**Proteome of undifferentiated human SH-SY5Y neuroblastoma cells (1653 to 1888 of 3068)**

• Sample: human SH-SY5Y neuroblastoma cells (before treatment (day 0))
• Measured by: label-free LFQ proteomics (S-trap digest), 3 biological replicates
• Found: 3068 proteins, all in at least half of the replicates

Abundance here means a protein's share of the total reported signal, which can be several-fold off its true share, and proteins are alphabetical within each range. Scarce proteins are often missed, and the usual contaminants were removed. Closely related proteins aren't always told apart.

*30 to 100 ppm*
ABCD3 (ATP-binding cassette sub-family D member 3) [P28288]; ABI2 (Abl interactor 2) [Q9NYB9]; ACOT9 (Acyl-coenzyme A thioesterase 9, mitochondrial) [Q9Y305]; ACTL6B (Actin-like protein 6B) [O94805]; ADK (Adenosine kinase) [P55263]; ADPRS (ADP-ribosylhydrolase ARH3) [Q9NX46]; AIFM1 (Apoptosis-inducing factor 1, mitochondrial) [O95831]; AQR (RNA helicase aquarius) [O60306]; ARHGEF7/ARHGEF6 (Rho guanine nucleotide exchange factor 7) [Q14155]; ARL2 (ADP-ribosylation factor-like protein 2) [P36404]; ASAH1 (Acid ceramidase) [Q13510]; ATL1 (Atlastin-1) [Q8WXF7]; ATP6V0A1 (V-type proton ATPase 116 kDa subunit a 1) [Q93050]; ATP6V0D1 (V-type proton ATPase subunit d 1) [P61421]; BCAS2 (Pre-mRNA-splicing factor SPF27) [O75934]; BDH2 (Dehydrogenase/reductase SDR family member 6) [Q9BUT1]; BPHL (Serine hydrolase BPHL) [Q86WA6]; BRD3 (Bromodomain-containing protein 3) [Q15059]; CAMSAP3 (Calmodulin-regulated spectrin-associated protein 3) [Q9P1Y5]; CAPN1 (Calpain-1 catalytic subunit) [P07384]; CCDC51 (Mitochondrial potassium channel) [Q96ER9]; CCNB1 (G2/mitotic-specific cyclin-B1) [P14635]; CDH2/CDH4 (Cadherin-2) [P19022]; CHERP (Calcium homeostasis endoplasmic reticulum protein) [Q8IWX8]; CHID1 (Chitinase domain-containing protein 1) [Q9BWS9].
CISD2 (CDGSH iron-sulfur domain-containing protein 2) [Q8N5K1]; CNOT1 (CCR4-NOT transcription complex subunit 1) [A5YKK6]; CNTN1 (Contactin-1) [Q12860]; COPE (Coatomer subunit epsilon) [O14579]; COPG1 (Coatomer subunit gamma-1) [Q9Y678]; CSNK2A2 (Casein kinase II subunit alpha') [P19784]; CSRP1 (Cysteine and glycine-rich protein 1) [P21291]; CTNNA1 (Catenin alpha-1) [P35221]; CTNNB1 (Catenin beta-1) [P35222]; CTNNBL1 (Beta-catenin-like protein 1) [Q8WYA6]; CTNND1 (Catenin delta-1) [O60716]; CUL3 (Cullin-3) [Q13618]; CUL4B (Cullin-4B) [Q13620]; CUTA (Protein CutA) [O60888]; CWC15 (Spliceosome-associated protein CWC15 homolog) [Q9P013]; CWC27 (Spliceosome-associated protein CWC27 homolog) [Q6UX04]; DAP3 (Small ribosomal subunit protein mS29) [P51398]; DCPS (m7GpppX diphosphatase) [Q96C86]; DCTPP1 (dCTP pyrophosphatase 1) [Q9H773]; DCX (Neuronal migration protein doublecortin) [O43602]; DDX20 (Probable ATP-dependent RNA helicase DDX20) [Q9UHI6]; DFFA (DNA fragmentation factor subunit alpha) [O00273]; DIS3L2 (DIS3-like exonuclease 2) [Q8IYB7]; DNAJB1/DNAJB4 (DnaJ homolog subfamily B member 1) [P25685]; DRG1 (Developmentally-regulated GTP-binding protein 1) [Q9Y295].
ECI1 (Enoyl-CoA delta isomerase 1, mitochondrial) [P42126]; EIPR1 (EARP and GARP complex-interacting protein 1) [Q53HC9]; ELAC2 (Zinc phosphodiesterase ELAC protein 2) [Q9BQ52]; EPN1 (Epsin-1) [Q9Y6I3]; EXOSC1 (Exosome complex component CSL4) [Q9Y3B2]; EXOSC2 (Exosome complex component RRP4) [Q13868]; FARSB (Phenylalanine--tRNA ligase beta subunit) [Q9NSD9]; FBXL18 (F-box/LRR-repeat protein 18) [Q96ME1]; FDXR (NADPH:adrenodoxin oxidoreductase, mitochondrial) [P22570]; FIS1 (Mitochondrial fission 1 protein) [Q9Y3D6]; FTH1 (Ferritin heavy chain) [P02794]; FTO (Alpha-ketoglutarate-dependent dioxygenase FTO) [Q9C0B1]; GAA (Lysosomal alpha-glucosidase) [P10253]; GAK (Cyclin-G-associated kinase) [O14976]; GNAI2 (Guanine nucleotide-binding protein G(i) subunit alpha-2) [P04899]; GNL3 (Guanine nucleotide-binding protein-like 3) [Q9BVP2]; GNPNAT1 (Glucosamine 6-phosphate N-acetyltransferase) [Q96EK6]; GORASP2 (Golgi reassembly-stacking protein 2) [Q9H8Y8]; GTF2F1 (General transcription factor IIF subunit 1) [P35269]; GTF3C1 (General transcription factor 3C polypeptide 1) [Q12789]; GTF3C4 (General transcription factor 3C polypeptide 4) [Q9UKN8]; HAGH (Hydroxyacylglutathione hydrolase, mitochondrial) [Q16775]; HLA-A/HLA-H/HLA-G/… (HLA class I histocompatibility antigen, A alpha chain) [P04439]; IAH1 (Isoamyl acetate-hydrolyzing esterase 1 homolog) [Q2TAA2]; IDH3A (Isocitrate dehydrogenase [NAD] subunit alpha, mitochondrial) [P50213].
IMPDH1 (Inosine-5'-monophosphate dehydrogenase 1) [P20839]; KAT7 (Histone acetyltransferase KAT7) [O95251]; KIF13B (Kinesin-like protein KIF13B) [Q9NQT8]; KIF4A/KIF4B/KIF6 (Chromosome-associated kinesin KIF4A) [O95239]; KYAT3 (Kynurenine--oxoglutarate transaminase 3) [Q6YP21]; LAMTOR1 (Ragulator complex protein LAMTOR1) [Q6IAA8]; LAS1L (Ribosomal biogenesis protein LAS1L) [Q9Y4W2]; LIMA1 (LIM domain and actin-binding protein 1) [Q9UHB6]; LIMCH1 (LIM and calponin homology domains-containing protein 1) [Q9UPQ0]; MAB21L1/MAB21L2 (Putative nucleotidyltransferase MAB21L1) [Q13394]; MAK16 (Protein MAK16 homolog) [Q9BXY0]; MAOB (Amine oxidase [flavin-containing] B) [P27338]; MAP4K4/MINK1/TNIK (Mitogen-activated protein kinase kinase kinase kinase 4) [O95819]; MCCC2 (Methylcrotonoyl-CoA carboxylase beta chain, mitochondrial) [Q9HCC0]; MDK (Midkine) [P21741]; MDN1/NF1 (Midasin) [Q9NU22]; ME1 (NADP-dependent malic enzyme) [P48163]; MESD (LRP chaperone MESD) [Q14696]; METAP2 (Methionine aminopeptidase 2) [P50579]; MFN1 (Mitofusin-1) [Q8IWA4]; MLEC (Malectin) [Q14165]; MMGT1 (ER membrane protein complex subunit 5) [Q8N4V1]; MOB1B (MOB kinase activator 1B) [Q7L9L4]; MON2 (Protein MON2 homolog) [Q7Z3U7]; MPHOSPH10 (U3 small nucleolar ribonucleoprotein protein MPP10) [O00566].
MRPL13 (Large ribosomal subunit protein uL13m) [Q9BYD1]; MRPL14 (Large ribosomal subunit protein uL14m) [Q6P1L8]; MRPL17 (Large ribosomal subunit protein bL17m) [Q9NRX2]; MRPL19 (Large ribosomal subunit protein bL19m) [P49406]; MRPL21 (Large ribosomal subunit protein bL21m) [Q7Z2W9]; MRPL23 (Large ribosomal subunit protein uL23m) [Q16540]; MRPL28 (Large ribosomal subunit protein bL28m) [Q13084]; MRPL37 (Large ribosomal subunit protein mL37) [Q9BZE1]; MRPL39 (Large ribosomal subunit protein mL39) [Q9NYK5]; MRPS17 (Small ribosomal subunit protein uS17m) [Q9Y2R5]; MRPS30 (Large ribosomal subunit protein mL65) [Q9NP92]; MRPS7 (Small ribosomal subunit protein uS7m) [Q9Y2R9]; MTHFD2 (Bifunctional methylenetetrahydrofolate dehydrogenase/cyclohydrolase, mitochondrial) [P13995]; MTX1 (Metaxin-1) [Q13505]; NACAD (NAC-alpha domain-containing protein 1) [O15069]; NAE1 (NEDD8-activating enzyme E1 regulatory subunit) [Q13564]; NAGK (N-acetyl-D-glucosamine kinase) [Q9UJ70]; NCKAP1/NCKAP1L (Nck-associated protein 1) [Q9Y2A7]; NDUFA4 (Cytochrome c oxidase subunit NDUFA4) [O00483]; NDUFS7 (NADH dehydrogenase [ubiquinone] iron-sulfur protein 7, mitochondrial) [O75251]; NEFL (Neurofilament light polypeptide) [P07196]; NELFB (Negative elongation factor B) [Q8WX92]; NES (Nestin) [P48681]; NLN (Neurolysin, mitochondrial) [Q9BYT8]; NOC3L (Nucleolar complex protein 3 homolog) [Q8WTT2].
NQO1 (NAD(P)H dehydrogenase [quinone] 1) [P15559]; NSG2 (Neuronal vesicle trafficking-associated protein 2) [Q9Y328]; NT5C (5'(3')-deoxyribonucleotidase, cytosolic type) [Q8TCD5]; NUDCD1 (NudC domain-containing protein 1) [Q96RS6]; NUDT16L1 (Tudor-interacting repair regulator protein) [Q9BRJ7]; NUDT3 (Diphosphoinositol polyphosphate phosphohydrolase 1) [O95989]; NUP214 (Nuclear pore complex protein Nup214) [P35658]; NUP54 (Nucleoporin p54) [Q7Z3B4]; NUP85 (Nuclear pore complex protein Nup85) [Q9BW27]; OSBPL8 (Oxysterol-binding protein-related protein 8) [Q9BZF1]; OVCA2 (Esterase OVCA2) [Q8WZ82]; PAIP1 (Polyadenylate-binding protein-interacting protein 1) [Q9H074]; PALM (Paralemmin-1) [O75781]; PC (Pyruvate carboxylase, mitochondrial) [P11498]; PCK2/PCK1 (Phosphoenolpyruvate carboxykinase [GTP], mitochondrial) [Q16822]; PDCL3 (Phosducin-like protein 3) [Q9H2J4]; PHF6 (PHD finger protein 6) [Q8IWS0]; POFUT1 (GDP-fucose protein O-fucosyltransferase 1) [Q9H488]; POLR1C (DNA-directed RNA polymerases I and III subunit RPAC1) [O15160]; POR (NADPH--cytochrome P450 reductase) [P16435]; PPM1B (Protein phosphatase 1B) [O75688]; PPP1R8 (Nuclear inhibitor of protein phosphatase 1) [Q12972]; PPP2R5D (Serine/threonine-protein phosphatase 2A 56 kDa regulatory subunit delta isoform) [Q14738]; PPP3CA/PPP3CC (Protein phosphatase 3 catalytic subunit alpha) [Q08209]; PRPS2 (Ribose-phosphate pyrophosphokinase 2) [P11908].
PRRC2C (Protein PRRC2C) [Q9Y520]; PRXL2A (Peroxiredoxin-like 2A) [Q9BRX8]; PTCD3 (Small ribosomal subunit protein mS39) [Q96EY7]; PYCR2 (Pyrroline-5-carboxylate reductase 2) [Q96C36]; RAB13 (Ras-related protein Rab-13) [P51153]; RAB18 (Ras-related protein Rab-18) [Q9NP72]; RAB35 (Ras-related protein Rab-35) [Q15286]; RAB3GAP1 (Rab3 GTPase-activating protein catalytic subunit) [Q15042]; RANBP2/RGPD1/RGPD2 (E3 SUMO-protein ligase RanBP2) [P49792]; RAVER1 (Ribonucleoprotein PTB-binding 1) [Q8IY67]; RBBP5 (Retinoblastoma-binding protein 5) [Q15291]; RBM42 (RNA-binding protein 42) [Q9BTD8]; RNASEH2B (Ribonuclease H2 subunit B) [Q5TBB1]; RPRD1B (Regulation of nuclear pre-mRNA domain-containing protein 1B) [Q9NQG5]; RPS6KA3/RPS6KA6 (Ribosomal protein S6 kinase alpha-3) [P51812]; RRP9 (U3 small nucleolar RNA-interacting protein 2) [O43818]; SACM1L (Phosphatidylinositol-3-phosphatase SAC1) [Q9NTJ5]; SBDS (Ribosome maturation protein SBDS) [Q9Y3A5]; SCAF4 (SR-related and CTD-associated factor 4) [O95104]; SCFD1 (Sec1 family domain-containing protein 1) [Q8WVM8]; SCG2 (Secretogranin-2) [P13521]; SDF2L1 (Stromal cell-derived factor 2-like protein 1) [Q9HCN8]; SDF4 (45 kDa calcium-binding protein) [Q9BRK5]; SEC23IP (SEC23-interacting protein) [Q9Y6Y8]; SEC63 (Translocation protein SEC63 homolog) [Q9UGP8].
SEH1L (Nucleoporin SEH1) [Q96EE3]; SEPHS1 (Selenide, water dikinase 1) [P49903]; SH3GL1/SH3GL2 (Endophilin-A2) [Q99961]; SH3GLB2 (Endophilin-B2) [Q9NR46]; SIN3A (Paired amphipathic helix protein Sin3a) [Q96ST3]; SIX3/SIX6 (Homeobox protein SIX3) [O95343]; SLC25A4 (ADP/ATP translocase 1) [P12235]; SLC2A1 (Solute carrier family 2, facilitated glucose transporter member 1) [P11166]; SMARCAD1 (SWI/SNF-related matrix-associated actin-dependent regulator of chromatin subfamily A containing DEAD/H box 1) [Q9H4L7]; SMS (Spermine synthase) [P52788]; SNAP91 (Clathrin coat assembly protein AP180) [O60641]; SNX2 (Sorting nexin-2) [O60749]; SNX27/CYTIP (Sorting nexin-27) [Q96L92]; SPTBN2 (Spectrin beta chain, non-erythrocytic 2) [O15020]; SPTLC1 (Serine palmitoyltransferase 1) [O15269]; SRP54 (Signal recognition particle subunit SRP54) [P61011]; STRA6 (Receptor for retinol uptake STRA6) [Q9BX79]; STRN4 (Striatin-4) [Q9NRL3]; SUGP2 (SURP and G-patch domain-containing protein 2) [Q8IX01]; SUPT6H (Transcription elongation factor SPT6) [Q7KZ85]; SWAP70 (Switch-associated protein 70) [Q9UH65]; TBL2 (Transducin beta-like protein 2) [Q9Y4P3]; TEX10 (Testis-expressed protein 10) [Q9NXF1]; TFCP2/TFCP2L1 (Alpha-globin transcription factor CP2) [Q12800]; TIMM44 (Mitochondrial import inner membrane translocase subunit TIM44) [O43615].
TIMM50 (Mitochondrial import inner membrane translocase subunit TIM50) [Q3ZCQ8]; TMCO1 (Calcium load-activated calcium channel) [Q9UM00]; TMEM165 (Putative divalent cation/proton antiporter TMEM165) [Q9HC07]; TMOD3 (Tropomodulin-3) [Q9NYL9]; TMX2 (Thioredoxin-related transmembrane protein 2) [Q9Y320]; TNPO2 (Transportin-2) [O14787]; TP53I3 (Quinone oxidoreductase PIG3) [Q53FA7]; TRAPPC3 (Trafficking protein particle complex subunit 3) [O43617]; TSFM (Elongation factor Ts, mitochondrial) [P43897]; TTC1 (Tetratricopeptide repeat protein 1) [Q99614]; TXN2 (Thioredoxin, mitochondrial) [Q99757]; UBA5 (Ubiquitin-like modifier-activating enzyme 5) [Q9GZZ9]; UBE2G2 (Ubiquitin-conjugating enzyme E2 G2) [P60604]; UBE2L6 (Ubiquitin/ISG15-conjugating enzyme E2 L6) [O14933]; UBE2S (Ubiquitin-conjugating enzyme E2 S) [Q16763]; UBFD1 (Ubiquitin domain-containing protein UBFD1) [O14562]; UBLCP1 (Ubiquitin-like domain-containing CTD phosphatase 1) [Q8WVY7]; UBQLN4 (Ubiquilin-4) [Q9NRR5]; UBR7 (Putative E3 ubiquitin-protein ligase UBR7) [Q8N806]; UBXN7 (UBX domain-containing protein 7) [O94888]; UFC1 (Ubiquitin-fold modifier-conjugating enzyme 1) [Q9Y3C8]; UNC119B (Protein unc-119 homolog B) [A6NIH7]; VPS25 (Vacuolar protein-sorting-associated protein 25) [Q9BRG1]; VPS26A (Vacuolar protein sorting-associated protein 26A) [O75436]; VPS4B (Vacuolar protein sorting-associated protein 4B) [O75351].
WBP2 (WW domain-binding protein 2) [Q969T9]; WDR3 (WD repeat-containing protein 3) [Q9UNX4]; WDR36 (WD repeat-containing protein 36) [Q8NI36]; XPNPEP1 (Xaa-Pro aminopeptidase 1) [Q9NQW7]; XPOT (Exportin-T) [O43592]; YME1L1 (ATP-dependent zinc metalloprotease YME1L1) [Q96TA2]; ZC3H14 (Zinc finger CCCH domain-containing protein 14) [Q6PJT7]; ZC3H4 (Zinc finger CCCH domain-containing protein 4) [Q9UPT8]; ZC3HAV1L (Zinc finger CCCH-type antiviral protein 1-like) [Q96H79]; ZFR (Zinc finger RNA-binding protein) [Q96KR1]; ZRANB2 (Zinc finger Ran-binding domain-containing protein 2) [O95218].